Escherichia coli rep – ATP-dependent DNA helicase Rep

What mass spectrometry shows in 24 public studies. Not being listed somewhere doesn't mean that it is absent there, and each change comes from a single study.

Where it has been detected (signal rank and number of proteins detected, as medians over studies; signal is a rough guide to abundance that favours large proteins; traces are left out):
  cultured cells (Escherichia coli with Escherichia virus T7)  rank 800 of 2700 (1 study)
  cultured cells  rank 1100 of 2100 (20 studies, middle half 930 to 1300)
  biofilm  rank 1800 of 2600 (1 study)

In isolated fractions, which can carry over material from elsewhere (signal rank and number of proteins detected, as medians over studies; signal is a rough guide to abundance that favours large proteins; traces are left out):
  cultured cells, membrane vesicles, gradient fraction 10  rank 340 of 1100 (1 study)
  cultured cells, membrane vesicles  rank 420 of 1500 (1 study)
  cultured cells, membrane vesicles, gradient fraction 8  rank 530 of 2000 (1 study)
  cultured cells, membrane vesicles, gradient fraction 11  rank 520 of 1900 (1 study)
  cultured cells, soluble fraction  rank 580 of 2100 (1 study)

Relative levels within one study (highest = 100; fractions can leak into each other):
  fractions of cultured cells: membrane vesicles 100, membrane vesicles, gradient fraction 11 99, membrane vesicles, gradient fraction 8 98, membrane vesicles, gradient fraction 10 92, down to membrane vesicles, gradient fraction 3 55

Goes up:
  Escherichia coli K-12 MG1655 cultures; 5x rnpA49 amplification vs rnpA49 parent, both at 30 C: 1.3-fold (n=2)
  Escherichia coli K-12 MG1655 cultures; 5x rnpA49 amplification vs rnpA49 parent, both at 40 C: 1.8-fold (n=2)

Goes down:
  Escherichia coli K-12 MG1655 cells grown in Gutnick minimal medium and nitrogen-starved for 24 h; sdsR deletion vs wild type: 1.5-fold (n=3)